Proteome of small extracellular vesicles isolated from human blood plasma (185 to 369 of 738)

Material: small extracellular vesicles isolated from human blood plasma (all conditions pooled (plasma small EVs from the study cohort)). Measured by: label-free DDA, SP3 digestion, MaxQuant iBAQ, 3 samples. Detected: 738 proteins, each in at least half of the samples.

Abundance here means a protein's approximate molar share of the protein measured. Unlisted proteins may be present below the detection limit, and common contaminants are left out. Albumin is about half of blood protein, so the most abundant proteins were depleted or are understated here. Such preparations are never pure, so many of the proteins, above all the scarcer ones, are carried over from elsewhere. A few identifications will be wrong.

- PON1 (Serum paraoxonase/arylesterase 1): 0.034%, usual location: secreted and extracellular space
- MYCT1 (Myc target protein 1): 0.033%, usual location: nucleus
- YWHAH (14-3-3 protein eta): 0.033%
- F2 (Prothrombin): 0.033%, usual location: secreted and extracellular space
- C8G (Complement component C8 gamma chain): 0.032%, usual location: secreted and target cell membrane
- YWHAE (14-3-3 protein epsilon): 0.032%, usual location: nucleus and cytoplasm
- IGHV3-73 (Immunoglobulin heavy variable 3-73): 0.032%, usual location: secreted and cell membrane
- SERPING1 (Plasma protease C1 inhibitor): 0.031%, usual location: secreted
- IGHV2-5 (Immunoglobulin heavy variable 2-5): 0.03%, usual location: secreted and cell membrane
- IGLV5-39 (Immunoglobulin lambda variable 5-39): 0.03%, usual location: secreted and cell membrane
- CALM3/CALM2/CALM1 (Calmodulin-3): 0.03%, usual location: cytoplasm and cytoskeleton
- CORO1A (Coronin-1A): 0.03%, usual location: cytoplasm and cytoskeleton
- IGKV6-21 (Immunoglobulin kappa variable 6-21): 0.029%, usual location: secreted and cell membrane
- CD47 (Leukocyte surface antigen CD47): 0.028%, usual location: cell membrane
- RAB1B (Ras-related protein Rab-1B): 0.028%, usual location: cytoplasm and membrane
- TSPAN33 (Tetraspanin-33): 0.027%, usual location: cell membrane and cell junction
- F11R (Junctional adhesion molecule A): 0.027%, usual location: cell junction and tight junction
- SAA4 (Serum amyloid A-4 protein): 0.026%, usual location: secreted
- GP5 (Platelet glycoprotein V): 0.026%, usual location: membrane
- EEF1G (Elongation factor 1-gamma): 0.026%
- BSG (Basigin): 0.026%, usual location: melanosome and cell membrane
- PECAM1 (Platelet endothelial cell adhesion molecule): 0.026%, usual location: cell membrane and membrane raft
- IGKV1-12/IGKV1D-12 (Immunoglobulin kappa variable 1-12): 0.026%, usual location: secreted and cell membrane
- VASP (Vasodilator-stimulated phosphoprotein): 0.025%, usual location: cytoplasm and cytoskeleton
- IGHV2-26 (Immunoglobulin heavy variable 2-26): 0.025%, usual location: secreted and cell membrane
- ARPC4 (Actin-related protein 2/3 complex subunit 4): 0.025%, usual location: cytoplasm and cytoskeleton
- UBA52/RPS27A/UBB/… (Ubiquitin-ribosomal protein eL40 fusion protein): 0.025%, usual location: cytoplasm and nucleus
- CDC42 (Cell division control protein 42 homolog): 0.024%, usual location: cell membrane and cytoplasm
- FTH1 (Ferritin heavy chain): 0.024%, usual location: cytoplasm and lysosome
- IGLV3-21 (Immunoglobulin lambda variable 3-21): 0.024%, usual location: secreted and cell membrane
- GNAQ (Guanine nucleotide-binding protein G(q) subunit alpha): 0.024%, usual location: cell membrane and Golgi
- AGT (Angiotensinogen): 0.023%, usual location: secreted
- PRKAR1A (cAMP-dependent protein kinase type I-alpha regulatory subunit): 0.023%, usual location: cell membrane
- AZGP1 (Zinc-alpha-2-glycoprotein): 0.023%, usual location: secreted
- IGHV1-3 (Immunoglobulin heavy variable 1-3): 0.022%, usual location: secreted and cell membrane
- C8B (Complement component C8 beta chain): 0.022%, usual location: secreted and target cell membrane
- IMPDH2 (Inosine-5'-monophosphate dehydrogenase 2): 0.022%, usual location: cytoplasm and nucleus
- EHD3 (EH domain-containing protein 3): 0.022%, usual location: recycling endosome membrane and cell membrane
- MYL12A/MYL12B (Myosin regulatory light chain 12A): 0.021%
- ZYX (Zyxin): 0.021%, usual location: cytoplasm and cytoskeleton
- EEF1A1/EEF1A1P5/EEF1A2 (Elongation factor 1-alpha 1): 0.021%, usual location: cytoplasm and nucleus
- IGHV3-38-3 (Probable non-functional immunoglobulin heavy variable 3-38-3): 0.02%, usual location: secreted and cell membrane
- H3C15/H3-4/H3-3A/… (Histone H3.2): 0.02%, usual location: nucleus and chromosome
- TPP2 (Tripeptidyl-peptidase 2): 0.019%, usual location: cytoplasm and nucleus
- LDHA (L-lactate dehydrogenase A chain): 0.019%, usual location: cytoplasm
- F5 (Coagulation factor V): 0.019%, usual location: secreted
- PIGR (Polymeric immunoglobulin receptor): 0.019%, usual location: cell membrane and secreted
- HSPB1 (Heat shock protein beta-1): 0.019%, usual location: cytoplasm and nucleus
- TPM3 (Tropomyosin alpha-3 chain): 0.018%, usual location: cytoplasm and cytoskeleton
- CLIC1 (Chloride intracellular channel protein 1): 0.018%, usual location: nucleus and cytoplasm
- ABI1 (Abl interactor 1): 0.018%, usual location: cytoplasm and nucleus
- IGHV1-8 (Immunoglobulin heavy variable 1-8): 0.018%, usual location: secreted and cell membrane
- RAB27B (Ras-related protein Rab-27B): 0.018%, usual location: membrane and late endosome
- ARHGDIB (Rho GDP-dissociation inhibitor 2): 0.018%, usual location: cytoplasm and cytosol
- C9 (Complement component C9): 0.018%, usual location: secreted and target cell membrane
- PRDX6 (Peroxiredoxin-6): 0.018%, usual location: cytoplasm and lysosome
- AMBP (Protein AMBP): 0.018%, usual location: secreted and endoplasmic reticulum
- KNG1 (Kininogen-1): 0.017%, usual location: secreted and extracellular space
- H2AC14/H2AC12/H2AJ/… (Histone H2A type 1-J): 0.017%, usual location: nucleus and chromosome
- P0DOX6 (Immunoglobulin mu heavy chain): 0.017%, usual location: secreted and cell membrane
- ARPC3 (Actin-related protein 2/3 complex subunit 3): 0.017%, usual location: cytoplasm and cytoskeleton
- IGLV6-57 (Immunoglobulin lambda variable 6-57): 0.017%, usual location: secreted and cell membrane
- C8A (Complement component C8 alpha chain): 0.017%, usual location: secreted and target cell membrane
- IGKV2D-29/IGKV2-29/IGKV2D-26 (Immunoglobulin kappa variable 2D-29): 0.017%, usual location: secreted and cell membrane
- TSPAN9 (Tetraspanin-9): 0.017%, usual location: membrane
- GNG11/GNGT2/GNGT1 (Guanine nucleotide-binding protein G(I)/G(S)/G(O) subunit gamma-11): 0.017%, usual location: cell membrane
- YWHAB (14-3-3 protein beta/alpha): 0.016%, usual location: cytoplasm and melanosome
- MASP1 (Mannan-binding lectin serine protease 1): 0.016%, usual location: secreted
- FTL (Ferritin light chain): 0.016%, usual location: cytoplasmic vesicle and autophagosome
- STXBP2 (Syntaxin-binding protein 2): 0.016%
- H2BC13/H2BC14/H2BC15/… (Histone H2B type 1-L): 0.016%, usual location: nucleus and chromosome
- RAB6B (Ras-related protein Rab-6B): 0.015%, usual location: Golgi and endoplasmic reticulum
- ARPC2 (Actin-related protein 2/3 complex subunit 2): 0.015%, usual location: cytoplasm and cytoskeleton
- ACTR2 (Actin-related protein 2): 0.015%, usual location: cytoplasm and cytoskeleton
- HSPA1B/HSPA1A (Heat shock 70 kDa protein 1B): 0.015%, usual location: cytoplasm and cytoskeleton
- SERPINF2 (Alpha-2-antiplasmin): 0.015%, usual location: secreted
- NME2/NME2P1 (Nucleoside diphosphate kinase B): 0.015%, usual location: cytoplasm and cell projection
- RALB (Ras-related protein Ral-B): 0.015%, usual location: cell membrane and midbody
- C4A (Complement C4-A): 0.015%, usual location: secreted and synapse
- CYFIP1 (Cytoplasmic FMR1-interacting protein 1): 0.014%, usual location: cytoplasm and perinuclear region
- ACTR3 (Actin-related protein 3): 0.014%, usual location: cytoplasm and cytoskeleton
- TUBA1B (Tubulin alpha-1B chain): 0.014%, usual location: cytoplasm and cytoskeleton
- NAP1L1 (Nucleosome assembly protein 1-like 1): 0.014%, usual location: nucleus and melanosome
- GSTP1 (Glutathione S-transferase P): 0.014%, usual location: cytoplasm and mitochondrion
- IGHV2-70D (Immunoglobulin heavy variable 2-70D): 0.014%, found in 2 of 3, usual location: secreted and cell membrane
- STX11 (Syntaxin-11): 0.014%, usual location: membrane and Golgi
- MVP (Major vault protein): 0.014%, usual location: cytoplasm and nucleus
- S100A8 (Protein S100-A8): 0.014%, usual location: secreted and cytoplasm
- RHOA/RHOC (Transforming protein RhoA): 0.013%, usual location: cell membrane and cytoplasm
- RAC2 (Ras-related C3 botulinum toxin substrate 2): 0.013%, usual location: cytoplasm
- MAPRE2 (Microtubule-associated protein RP/EB family member 2): 0.013%, usual location: cytoplasm and cytoskeleton
- SNAP23 (Synaptosomal-associated protein 23): 0.013%, usual location: cell membrane and synapse
- RAB10 (Ras-related protein Rab-10): 0.013%, usual location: cytoplasmic vesicle membrane and Golgi
- ADIPOQ (Adiponectin): 0.013%, usual location: secreted
- SLC44A1 (Choline transporter-like protein 1): 0.013%, usual location: cell membrane and mitochondrion
- C1S (Complement C1s subcomponent): 0.013%, usual location: secreted and cell surface
- BIN2 (Bridging integrator 2): 0.013%, usual location: cytoplasm and cell projection
- IGLV3-27 (Immunoglobulin lambda variable 3-27): 0.013%, usual location: secreted and cell membrane
- NUCB1 (Nucleobindin-1): 0.013%, usual location: Golgi and cytoplasm
- CAPZA1 (F-actin-capping protein subunit alpha-1): 0.013%, usual location: cytoplasm and cytoskeleton
- PRDX2 (Peroxiredoxin-2): 0.013%, usual location: cytoplasm
- ARHGDIA (Rho GDP-dissociation inhibitor 1): 0.013%, usual location: cytoplasm
- PZP (Pregnancy zone protein): 0.013%, usual location: secreted
- RAP2B (Ras-related protein Rap-2b): 0.012%, usual location: recycling endosome membrane
- GRB2 (Growth factor receptor-bound protein 2): 0.012%, usual location: nucleus and cytoplasm
- ITGA2 (Integrin alpha-2): 0.012%, usual location: membrane
- RAB7A (Ras-related protein Rab-7a): 0.012%, usual location: cytoplasmic vesicle and phagosome membrane
- CORO1C (Coronin-1C): 0.012%, usual location: cell membrane and cell projection
- EEF1B2 (Elongation factor 1-beta): 0.012%, found in 2 of 3
- TPI1 (Triosephosphate isomerase): 0.012%, usual location: cytoplasm
- RAB11A/RAB11B (Ras-related protein Rab-11A): 0.012%, usual location: cell membrane and endosome membrane
- YWHAG (14-3-3 protein gamma): 0.012%, usual location: cytoplasm and cytosol
- SERPIND1 (Heparin cofactor 2): 0.012%
- HSPD1 (60 kDa heat shock protein, mitochondrial): 0.012%, usual location: mitochondrion
- EEF1D (Elongation factor 1-delta): 0.012%, usual location: nucleus
- ST3GAL6 (Type 2 lactosamine alpha-2,3-sialyltransferase): 0.011%, usual location: Golgi
- CD226 (CD226 antigen): 0.011%, usual location: cell membrane
- CFI (Complement factor I): 0.011%, usual location: secreted and extracellular space
- CPN2 (Carboxypeptidase N subunit 2): 0.011%, usual location: secreted
- FKBP1A (Peptidyl-prolyl cis-trans isomerase FKBP1A): 0.011%, usual location: cytoplasm and cytosol
- APOC4 (Apolipoprotein C-IV): 0.011%, usual location: secreted
- TTYH3 (Protein tweety homolog 3): 0.01%, usual location: cell membrane
- LYN (Tyrosine-protein kinase Lyn): 0.01%, usual location: cell membrane and nucleus
- SLC4A1 (Band 3 anion transport protein): 0.01%, usual location: cell membrane and basolateral cell membrane
- P2RX1 (P2X purinoceptor 1): 0.01%, usual location: cell membrane
- PGK1 (Phosphoglycerate kinase 1): 0.01%, usual location: cytoplasm and cytosol
- CD151 (CD151 antigen): 0.01%, usual location: cell membrane
- SLC2A1 (Solute carrier family 2, facilitated glucose transporter member 1): 0.0099%, usual location: cell membrane and melanosome
- ARPC1B (Actin-related protein 2/3 complex subunit 1B): 0.0099%, usual location: cytoplasm and cytoskeleton
- SEPTIN11 (Septin-11): 0.0096%, found in 2 of 3, usual location: cytoplasm and cytoskeleton
- CAPZB (F-actin-capping protein subunit beta): 0.0094%, usual location: cytoplasm and cytoskeleton
- PNP (Purine nucleoside phosphorylase): 0.0092%, usual location: cytoplasm
- FYB1 (FYN-binding protein 1): 0.0092%, usual location: cytoplasm and nucleus
- TSPAN14 (Tetraspanin-14): 0.0088%, usual location: cell membrane
- ARPC5 (Actin-related protein 2/3 complex subunit 5): 0.0085%, usual location: cytoplasm and cytoskeleton
- RAB8A/RAB8B (Ras-related protein Rab-8A): 0.0085%, usual location: cell membrane and Golgi
- VWF (von Willebrand factor): 0.0085%, usual location: secreted and extracellular space
- TXN (Thioredoxin): 0.0085%, usual location: nucleus and cytoplasm
- SEPTIN2 (Septin-2): 0.0085%, usual location: cytoplasm and cytoskeleton
- APOM (Apolipoprotein M): 0.0084%, usual location: secreted
- SEPTIN7 (Septin-7): 0.0083%, usual location: cytoplasm and chromosome
- MASP2 (Mannan-binding lectin serine protease 2): 0.0083%, usual location: secreted
- TPM2 (Tropomyosin beta chain): 0.0081%, usual location: cytoplasm and cytoskeleton
- IGLV3-1 (Immunoglobulin lambda variable 3-1): 0.0081%, usual location: secreted and cell membrane
- EXTL2 (Exostosin-like 2): 0.0081%, found in 2 of 3, usual location: endoplasmic reticulum and secreted
- IGHV3-23 (Immunoglobulin heavy variable 3-23): 0.0079%, usual location: secreted and cell membrane
- HSP90AA1 (Heat shock protein HSP 90-alpha): 0.0078%, usual location: nucleus and cytoplasm
- IGHV4-30-2 (Immunoglobulin heavy variable 4-30-2): 0.0077%, usual location: secreted and cell membrane
- MYADM (Myeloid-associated differentiation marker): 0.0077%, usual location: membrane
- APOA2 (Apolipoprotein A-II): 0.0077%, usual location: secreted
- GPX3 (Glutathione peroxidase 3): 0.0077%, usual location: secreted
- RASA3 (Ras GTPase-activating protein 3): 0.0076%, usual location: cell membrane
- CPN1 (Carboxypeptidase N catalytic chain): 0.0075%, usual location: secreted and extracellular space
- TUBB4B/TUBB4A (Tubulin beta-4B chain): 0.0073%, usual location: cytoplasm and cytoskeleton
- WASF3 (Actin-binding protein WASF3): 0.0073%, usual location: cytoplasm and cytoskeleton
- CAPN1 (Calpain-1 catalytic subunit): 0.0072%, usual location: cytoplasm and cell membrane
- TMBIM1 (Protein lifeguard 3): 0.0072%, usual location: membrane and lysosome
- WAS (Actin nucleation-promoting factor WAS): 0.0071%, found in 2 of 3, usual location: cytoplasm and cytoskeleton
- ALAD (Delta-aminolevulinic acid dehydratase): 0.0071%, usual location: cytoplasm and cytosol
- LHFPL2 (LHFPL tetraspan subfamily member 2 protein): 0.0071%, usual location: membrane
- PRKACB (cAMP-dependent protein kinase catalytic subunit beta): 0.007%, usual location: cytoplasm and cell membrane
- GSTO1 (Glutathione S-transferase omega-1): 0.007%, usual location: cytoplasm and cytosol
- GPX1 (Glutathione peroxidase 1): 0.0069%, usual location: cytoplasm and mitochondrion
- KLKB1 (Plasma kallikrein): 0.0068%, usual location: secreted
- COTL1 (Coactosin-like protein): 0.0068%, usual location: cytoplasm and cytoskeleton
- VAMP3/VAMP2 (Vesicle-associated membrane protein 3): 0.0068%, usual location: early endosome membrane and recycling endosome membrane
- AFM (Afamin): 0.0067%, usual location: secreted
- TGFB1 (Transforming growth factor beta-1 proprotein): 0.0067%, usual location: secreted and extracellular space
- ALDH16A1 (Aldehyde dehydrogenase family 16 member A1): 0.0066%
- LY6G6F (Lymphocyte antigen 6 complex locus protein G6f): 0.0066%, usual location: cell membrane
- GNAZ (Guanine nucleotide-binding protein G(z) subunit alpha): 0.0065%, usual location: membrane
- CA2 (Carbonic anhydrase 2): 0.0065%, usual location: cytoplasm and cell membrane
- ST13/ST13P5/ST13P4 (Hsc70-interacting protein): 0.0065%, usual location: cytoplasm
- CAPNS1 (Calpain small subunit 1): 0.0064%, usual location: cytoplasm and cell membrane
- F2RL3 (Proteinase-activated receptor 4): 0.0063%, usual location: cell membrane
- CFHR1 (Complement factor H-related protein 1): 0.0062%, usual location: secreted
- SDCBP (Syntenin-1): 0.0062%, usual location: cell junction and focal adhesion
- SERPINB1 (Leukocyte elastase inhibitor): 0.0062%, usual location: secreted and cytoplasm
- YWHAQ (14-3-3 protein theta): 0.0061%, usual location: cytoplasm
- CCT6A (T-complex protein 1 subunit zeta): 0.0061%, usual location: cytoplasm
- SERPINA4 (Kallistatin): 0.006%, usual location: secreted
- NCKAP1 (Nck-associated protein 1): 0.006%, usual location: cell membrane and cell projection
- SNCA (Alpha-synuclein): 0.006%, found in 2 of 3, usual location: cytoplasm and membrane
- ACTN1 (Alpha-actinin-1): 0.0059%, usual location: cytoplasm and cytoskeleton
- C6 (Complement component C6): 0.0059%, usual location: secreted and target cell membrane